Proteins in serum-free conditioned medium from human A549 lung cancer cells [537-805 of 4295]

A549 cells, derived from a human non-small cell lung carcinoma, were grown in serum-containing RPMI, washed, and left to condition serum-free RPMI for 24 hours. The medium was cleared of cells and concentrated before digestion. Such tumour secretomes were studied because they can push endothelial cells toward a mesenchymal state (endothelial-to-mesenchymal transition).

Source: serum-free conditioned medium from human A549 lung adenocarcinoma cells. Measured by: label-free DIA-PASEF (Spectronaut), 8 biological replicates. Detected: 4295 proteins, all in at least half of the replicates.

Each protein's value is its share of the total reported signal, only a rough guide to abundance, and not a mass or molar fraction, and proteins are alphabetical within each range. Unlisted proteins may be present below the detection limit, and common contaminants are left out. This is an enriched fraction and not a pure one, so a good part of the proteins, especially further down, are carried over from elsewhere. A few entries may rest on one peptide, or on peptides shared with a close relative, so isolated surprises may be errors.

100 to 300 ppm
  AARS1, Alanine--tRNA ligase, cytoplasmic [P49588]
  ACAA2, 3-ketoacyl-CoA thiolase, mitochondrial [P42765]
  ACTA2/ACTG2, Actin, aortic smooth muscle [P62736]
  ACTR3, Actin-related protein 3 [P61158]
  ADA, Adenosine deaminase [P00813]
  AGA, N(4)-(beta-N-acetylglucosaminyl)-L-asparaginase [P20933]
  AHNAK2, Protein AHNAK2 [Q8IVF2]
  ANXA3, Annexin A3 [P12429]
  APEH, Acylamino-acid-releasing enzyme [P13798]
  API5, Apoptosis inhibitor 5 [Q9BZZ5]
  APLP1, Amyloid beta precursor like protein 1 [P51693]
  APLP2, Amyloid beta precursor like protein 2 [Q06481]
  ARPC5, Actin-related protein 2/3 complex subunit 5 [O15511]
  ATF6B, Cyclic AMP-dependent transcription factor ATF-6 beta [Q99941]
  ATP1B1, Sodium/potassium-transporting ATPase subunit beta-1 [P05026]
  ATP5F1A, ATP synthase F(1) complex subunit alpha, mitochondrial [P25705]
  B3GNT2, N-acetyllactosaminide beta-1,3-N-acetylglucosaminyltransferase 2 [Q9NY97]
  BAZ1A, Bromodomain adjacent to zinc finger domain protein 1A [Q9NRL2]
  BLM, RecQ-like DNA helicase BLM [P54132]
  BSG, Basigin [P35613]
  BUB3, Mitotic checkpoint protein BUB3 [O43684]
  BZW1, eIF5-mimic protein 2 [Q7L1Q6]
  C1QTNF3, Complement C1q tumor necrosis factor-related protein 3 [Q9BXJ4]
  C1R, Complement C1r subcomponent [P00736]
  CA12, Carbonic anhydrase 12 [O43570]
  CACYBP, Calcyclin-binding protein [Q9HB71]
  CAPN2, Calpain-2 catalytic subunit [P17655]
  CAPNS1, Calpain small subunit 1 [P04632]
  CAVIN1, Caveolae-associated protein 1 [Q6NZI2]
  CBX3, Chromobox protein homolog 3 [Q13185]
  CCDC91, Coiled-coil domain-containing protein 91 [Q7Z6B0]
  CCN5, CCN family member 5 [O76076]
  CCT3, T-complex protein 1 subunit gamma [P49368]
  CCT5, T-complex protein 1 subunit epsilon [P48643]
  CCT7, T-complex protein 1 subunit eta [Q99832]
  CD59, CD59 glycoprotein [P13987]
  CDC27, Cell division cycle protein 27 homolog [P30260]
  CDH1, Cadherin-1 [P12830]
  CDH4, Cadherin-4 [P55283]
  CDV3, Protein CDV3 homolog [Q9UKY7]
  CHAD, Chondroadherin [O15335]
  CHGB, Secretogranin-1 [P05060]
  CHMP1B, Charged multivesicular body protein 1b [Q7LBR1]
  CHORDC1, Cysteine and histidine-rich domain-containing protein 1 [Q9UHD1]
  CHST11, Carbohydrate sulfotransferase 11 [Q9NPF2]
  CHST14, Carbohydrate sulfotransferase 14 [Q8NCH0]
  CIAPIN1, Anamorsin [Q6FI81]
  CLIC4, Chloride intracellular channel protein 4 [Q9Y696]
  CMBL, Carboxymethylenebutenolidase homolog [Q96DG6]
  CNBP, CCHC-type zinc finger nucleic acid binding protein [P62633]
  CNN2, Calponin-2 [Q99439]
  COL2A1, Collagen alpha-1(II) chain [P02458]
  COL4A1, Collagen alpha-1(IV) chain [P02462]
  COL4A2, Collagen alpha-2(IV) chain [P08572]
  COPB2, Coatomer subunit beta' [P35606]
  COX16, Cytochrome c oxidase assembly protein COX16 homolog, mitochondrial [Q9P0S2]
  COX5B, Cytochrome c oxidase subunit 5B, mitochondrial [P10606]
  COX6B1, Cytochrome c oxidase subunit 6B1 [P14854]
  CP, Ceruloplasmin [P00450]
  CPLX2, Complexin-2 [Q6PUV4]
  CPPED1, Serine/threonine-protein phosphatase CPPED1 [Q9BRF8]
  CRIP2, Cysteine-rich protein 2 [P52943]
  CTBS, Di-N-acetylchitobiase [Q01459]
  CTSA, Lysosomal protective protein [P10619]
  CTSS, Cathepsin S [P25774]
  CTSV, Cathepsin L2 [O60911]
  CYRIB, CYFIP-related Rac1 interactor B [Q9NUQ9]
  DDX1, ATP-dependent RNA helicase DDX1 [Q92499]
  DDX5, Probable ATP-dependent RNA helicase DDX5 [P17844]
  DNAJC8, DnaJ homolog subfamily C member 8 [O75937]
  DNPEP, Aspartyl aminopeptidase [Q9ULA0]
  DPYSL4, Dihydropyrimidinase-related protein 4 [O14531]
  DUT, Deoxyuridine 5'-triphosphate nucleotidohydrolase, mitochondrial [P33316]
  ECH1, Delta(3,5)-Delta(2,4)-dienoyl-CoA isomerase, mitochondrial [Q13011]
  EDF1, Endothelial differentiation-related factor 1 [O60869]
  EFNA1, Ephrin-A1 [P20827]
  EIF1B/EIF1, Eukaryotic translation initiation factor 1b [O60739]
  EIF2S3, Eukaryotic translation initiation factor 2 subunit 3 [P41091]
  EIF3B, Eukaryotic translation initiation factor 3 subunit B [P55884]
  EIF3F, Eukaryotic translation initiation factor 3 subunit F [O00303]
  EIF3G, Eukaryotic translation initiation factor 3 subunit G [O75821]
  EIF3J, Eukaryotic translation initiation factor 3 subunit J [O75822]
  EIF4EBP1, Eukaryotic translation initiation factor 4E-binding protein 1 [Q13541]
  EIF5, Eukaryotic translation initiation factor 5 [P55010]
  ELOB, Elongin-B [Q15370]
  EPDR1, Mammalian ependymin-related protein 1 [Q9UM22]
  ERP29, Endoplasmic reticulum resident protein 29 [P30040]
  ERP44, Endoplasmic reticulum resident protein 44 [Q9BS26]
  EXT1, Exostosin-1 [Q16394]
  FAM3C, Protein FAM3C [Q92520]
  FKBP1A, Peptidyl-prolyl cis-trans isomerase FKBP1A [P62942]
  FTL, Ferritin light chain [P02792]
  FXYD2, Sodium/potassium-transporting ATPase subunit gamma [P54710]
  GALNS, N-acetylgalactosamine-6-sulfatase [P34059]
  GALNT7, N-acetylgalactosaminyltransferase 7 [Q86SF2]
  GARS1, Glycine--tRNA ligase [P41250]
  GCLC, Glutamate--cysteine ligase catalytic subunit [P48506]
  GGCT, Gamma-glutamylcyclotransferase [O75223]
  GLA, Alpha-galactosidase A [P06280]
  GLB1, Beta-galactosidase [P16278]
  GLUD1, Glutamate dehydrogenase 1, mitochondrial [P00367]
  GNB2, Guanine nucleotide-binding protein G(I)/G(S)/G(T) subunit beta-2 [P62879]
  GNPDA1, Glucosamine-6-phosphate deaminase 1 [P46926]
  GRB2, Growth factor receptor-bound protein 2 [P62993]
  GRHPR, Glyoxylate reductase/hydroxypyruvate reductase [Q9UBQ7]
  GSPT1, Eukaryotic peptide chain release factor GTP-binding subunit ERF3A [P15170]
  H1-2, Histone H1.2 [P16403]
  H2BC11/H2BC17/H2BC3/…, Histone H2B type 1-J [P06899]
  HARS1, Histidine--tRNA ligase, cytoplasmic [P12081]
  HDGFL2, Hepatoma-derived growth factor-related protein 2 [Q7Z4V5]
  HDLBP, Vigilin [Q00341]
  HLA-A, HLA class I histocompatibility antigen, A alpha chain [P04439]
  HLA-C, HLA class I histocompatibility antigen, C alpha chain [P10321]
  HNRNPA3, Heterogeneous nuclear ribonucleoprotein A3 [P51991]
  HNRNPDL, Heterogeneous nuclear ribonucleoprotein D-like [O14979]
  HNRNPF, Heterogeneous nuclear ribonucleoprotein F [P52597]
  HNRNPR, Heterogeneous nuclear ribonucleoprotein R [O43390]
  HSD17B11, Estradiol 17-beta-dehydrogenase 11 [Q8NBQ5]
  HSP90AB2P, Putative heat shock protein HSP 90-beta 2 [Q58FF8]
  HSPA9, Stress-70 protein, mitochondrial [P38646]
  HSPH1, Heat shock protein 105 kDa [Q92598]
  IGFBPL1, Insulin-like growth factor-binding protein-like 1 [Q8WX77]
  IL1RAPL1, Interleukin-1 receptor accessory protein-like 1 [Q9NZN1]
  ILF2, Interleukin enhancer-binding factor 2 [Q12905]
  ILF3, Interleukin enhancer-binding factor 3 [Q12906]
  IPO7, Importin-7 [O95373]
  ITGB1, Integrin beta-1 [P05556]
  ITM2B, Integral membrane protein 2B [Q9Y287]
  JPT1, Jupiter microtubule associated homolog 1 [Q9UK76]
  KCT2, Keratinocyte-associated transmembrane protein 2 [Q8NC54]
  KHSRP, Far upstream element-binding protein 2 [Q92945]
  KIAA0319L, Dyslexia-associated protein KIAA0319-like protein [Q8IZA0]
  LAMB2, Laminin subunit beta-2 [P55268]
  LAMC2, Laminin subunit gamma-2 [Q13753]
  LANCL1, Glutathione S-transferase LANCL1 [O43813]
  LMAN2, Vesicular integral-membrane protein VIP36 [Q12907]
  LMCD1, LIM and cysteine-rich domains protein 1 [Q9NZU5]
  MAP2K2, Dual specificity mitogen-activated protein kinase kinase 2 [P36507]
  MAPK1, Mitogen-activated protein kinase 1 [P28482]
  MATN2, Matrilin-2 [O00339]
  MBTPS1, Membrane-bound transcription factor site-1 protease [Q14703]
  MCM2, DNA replication licensing factor MCM2 [P49736]
  MCM6, DNA replication licensing factor MCM6 [Q14566]
  MCTS1, Malignant T-cell-amplified sequence 1 [Q9ULC4]
  MRPL46, Large ribosomal subunit protein mL46 [Q9H2W6]
  MTHFD1, C-1-tetrahydrofolate synthase, cytoplasmic [P11586]
  MTPN, Myotrophin [P58546]
  MYL12B/MYL12A, Myosin regulatory light chain 12B [O14950]
  NAP1L1, Nucleosome assembly protein 1-like 1 [P55209]
  NARS1, Asparagine--tRNA ligase, cytoplasmic [O43776]
  NASP, Nuclear autoantigenic sperm protein [P49321]
  NAXE, NAD(P)H-hydrate epimerase [Q8NCW5]
  NECTIN2, Nectin-2 [Q92692]
  NEO1, Neogenin [Q92859]
  NHERF1, Na(+)/H(+) exchange regulatory cofactor NHE-RF1 [O14745]
  NRG1, Pro-neuregulin-1, membrane-bound isoform [Q02297]
  NSFL1C, NSFL1 cofactor p47 [Q9UNZ2]
  NUCB2, Nucleobindin-2 [P80303]
  NUDCD1, NudC domain-containing protein 1 [Q96RS6]
  NUDT5, ADP-sugar pyrophosphatase [Q9UKK9]
  OTUB1, Ubiquitin thioesterase OTUB1 [Q96FW1]
  PACSIN2, Protein kinase C and casein kinase substrate in neurons protein 2 [Q9UNF0]
  PAFAH1B3, Platelet-activating factor acetylhydrolase IB subunit alpha1 [Q15102]
  PARP1, Poly [ADP-ribose] polymerase 1 [P09874]
  PCBP1, Poly(rC)-binding protein 1 [Q15365]
  PCBP2, Poly(rC)-binding protein 2 [Q15366]
  PCNP, PEST proteolytic signal-containing nuclear protein [Q8WW12]
  PDAP1, 28 kDa heat- and acid-stable phosphoprotein [Q13442]
  PDGFRL, Platelet-derived growth factor receptor-like protein [Q15198]
  PDLIM5, PDZ and LIM domain protein 5 [Q96HC4]
  PDXK, Pyridoxal kinase [O00764]
  PFAS, Phosphoribosylformylglycinamidine synthase [O15067]
  PIN4, Peptidyl-prolyl cis-trans isomerase NIMA-interacting 4 [Q9Y237]
  PLBD2, Putative phospholipase B-like 2 [Q8NHP8]
  PMM2, Phosphomannomutase 2 [O15305]
  PNP, Purine nucleoside phosphorylase [P00491]
  PPA1, Inorganic pyrophosphatase [Q15181]
  PPIC, Peptidyl-prolyl cis-trans isomerase C [P45877]
  PRC1, Protein regulator of cytokinesis 1 [O43663]
  PRDX2, Peroxiredoxin-2 [P32119]
  PRDX5, Peroxiredoxin-5, mitochondrial [P30044]
  PRPF19, Pre-mRNA-processing factor 19 [Q9UMS4]
  PRPS2, Ribose-phosphate pyrophosphokinase 2 [P11908]
  PSMC1, 26S proteasome regulatory subunit 4 [P62191]
  PSMD13, 26S proteasome non-ATPase regulatory subunit 13 [Q9UNM6]
  PSMD2, 26S proteasome non-ATPase regulatory subunit 2 [Q13200]
  PSMD3, 26S proteasome non-ATPase regulatory subunit 3 [O43242]
  PSMD9, 26S proteasome non-ATPase regulatory subunit 9 [O00233]
  PSME1, Proteasome activator complex subunit 1 [Q06323]
  PSME2, Proteasome activator complex subunit 2 [Q9UL46]
  PTBP1, Polypyrimidine tract-binding protein 1 [P26599]
  PTPRD, Receptor-type tyrosine-protein phosphatase delta [P23468]
  PTPRJ, Receptor-type tyrosine-protein phosphatase eta [Q12913]
  PTPRK, Receptor-type tyrosine-protein phosphatase kappa [Q15262]
  PTPRM, Receptor-type tyrosine-protein phosphatase mu [P28827]
  PTPRS, Receptor-type tyrosine-protein phosphatase S [Q13332]
  PUF60, Poly(U)-binding-splicing factor PUF60 [Q9UHX1]
  PYGB, Glycogen phosphorylase, brain form [P11216]
  PYGL, Glycogen phosphorylase, liver form [P06737]
  RAB18, Ras-related protein Rab-18 [Q9NP72]
  RAB1A, Ras-related protein Rab-1A [P62820]
  RAB5A, Ras-related protein Rab-5A [P20339]
  RAB7A, Ras-related protein Rab-7a [P51149]
  RARRES1, Retinoic acid receptor responder protein 1 [P49788]
  RARS1, Arginine--tRNA ligase, cytoplasmic [P54136]
  RBBP4, Histone-binding protein RBBP4 [Q09028]
  RBM8A, RNA-binding protein 8A [Q9Y5S9]
  REXO2, Oligoribonuclease, mitochondrial [Q9Y3B8]
  RPL11, Large ribosomal subunit protein uL5 [P62913]
  RPL29, Large ribosomal subunit protein eL29 [P47914]
  RPL34, Large ribosomal subunit protein eL34 [P49207]
  RPL35A, Large ribosomal subunit protein eL33 [P18077]
  RPL6, Large ribosomal subunit protein eL6 [Q02878]
  RPS14, Small ribosomal subunit protein uS11 [P62263]
  RPS15A, Small ribosomal subunit protein uS8 [P62244]
  RPS16, Small ribosomal subunit protein uS9 [P62249]
  RPS2, Small ribosomal subunit protein uS5 [P15880]
  RPS4X, Small ribosomal subunit protein eS4, X isoform [P62701]
  RPS8, Small ribosomal subunit protein eS8 [P62241]
  RPS9, Small ribosomal subunit protein uS4 [P46781]
  RSF1, Remodeling and spacing factor 1 [Q96T23]
  RUVBL1, RuvB-like 1 [Q9Y265]
  S100A13, Protein S100-A13 [Q99584]
  SAE1, SUMO-activating enzyme subunit 1 [Q9UBE0]
  SCG2, Secretogranin-2 [P13521]
  SEMA3A, Semaphorin-3A [Q14563]
  SEMA3C, Semaphorin-3C [Q99985]
  SEMA4B, Semaphorin-4B [Q9NPR2]
  SEPTIN2, Septin-2 [Q15019]
  SEPTIN9, Septin-9 [Q9UHD8]
  SERPINB1, Leukocyte elastase inhibitor [P30740]
  SERPINB9, Serpin B9 [P50453]
  SF3B3, Splicing factor 3B subunit 3 [Q15393]
  SGCE, Epsilon-sarcoglycan [O43556]
  SH3BGRL3, SH3 domain-binding glutamic acid-rich-like protein 3 [Q9H299]
  SKP1, S-phase kinase-associated protein 1 [P63208]
  SLC39A10, Zinc transporter ZIP10 [Q9ULF5]
  SMS, Spermine synthase [P52788]
  SNRNP70, U1 small nuclear ribonucleoprotein 70 kDa [P08621]
  SORD, Sorbitol dehydrogenase [Q00796]
  SORT1, Sortilin [Q99523]
  SPARC, SPARC [P09486]
  SPINT2, Kunitz-type protease inhibitor 2 [O43291]
  SPR, Sepiapterin reductase [P35270]
  SRC, Proto-oncogene tyrosine-protein kinase Src [P12931]
  STRAP, Serine-threonine kinase receptor-associated protein [Q9Y3F4]
  SUMO1, Small ubiquitin-related modifier 1 [P63165]
  TAX1BP3, Tax1-binding protein 3 [O14907]
  TCEA1, Transcription elongation factor A protein 1 [P23193]
  TFG, Protein TFG [Q92734]
  TIMP4, Metalloproteinase inhibitor 4 [Q99727]
  TLN1, Talin-1 [Q9Y490]
  TNPO1, Transportin-1 [Q92973]
  TOR1B, Torsin-1B [O14657]
  TPM1, Tropomyosin alpha-1 chain [P09493]
  TPT1, Translationally-controlled tumor protein [P13693]
  TSN, Translin [Q15631]
  TUBA4A, Tubulin alpha-4A chain [P68366]
  UBA2, SUMO-activating enzyme subunit 2 [Q9UBT2]
  UBE2M, NEDD8-conjugating enzyme Ubc12 [P61081]
  UBE2V2, Ubiquitin-conjugating enzyme E2 variant 2 [Q15819]
  UGP2, UTP--glucose-1-phosphate uridylyltransferase [Q16851]
  VEGFA, Vascular endothelial growth factor A, long form [P15692]
  VPS35, Vacuolar protein sorting-associated protein 35 [Q96QK1]
  VTA1, Vacuolar protein sorting-associated protein VTA1 homolog [Q9NP79]
  WDR77, Methylosome protein WDR77 [Q9BQA1]
  XRCC5, X-ray repair cross-complementing protein 5 [P13010]
  ZBTB40, Zinc finger and BTB domain-containing protein 40 [Q9NUA8]
  ZYX, Zyxin [Q15942]